**Trypanosoma cruzi Tc00.1047053509331.74 (Uncharacterized protein) [Q4DQY2]**

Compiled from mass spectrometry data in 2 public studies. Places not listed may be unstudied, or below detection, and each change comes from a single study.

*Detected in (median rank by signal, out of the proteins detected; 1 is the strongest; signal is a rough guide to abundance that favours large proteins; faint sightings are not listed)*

* cultured cells; #1300 of 3200 (1 study)
* trypomastigotes; #1600 of 3400 (1 study)
* cultured cells (Trypanosoma cruzi with Rattus norvegicus); #1700 of 3100 (1 study)
* epimastigotes; #3600 of 7500 (1 study)

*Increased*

* Trypanosoma cruzi Sylvio X10 metacyclic trypomastigotes purified from culture vs Trypanosoma cruzi Sylvio X10 epimastigotes from axenic culture; metacyclic trypomastigotes vs epimastigotes: 1.7-fold (n=4)

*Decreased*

* Trypanosoma cruzi Sylvio X10 amastigotes purified from infected H9-C2 cardiomyocyte cultures vs Trypanosoma cruzi Sylvio X10 epimastigotes from axenic culture; amastigotes vs epimastigotes: 1.6-fold (n=4)
* Trypanosoma cruzi Sylvio X10 cell culture-derived trypomastigotes from infected H9-C2 cardiomyocyte cultures vs Trypanosoma cruzi Sylvio X10 epimastigotes from axenic culture; cell-derived trypomastigotes vs epimastigotes: 2-fold (n=4)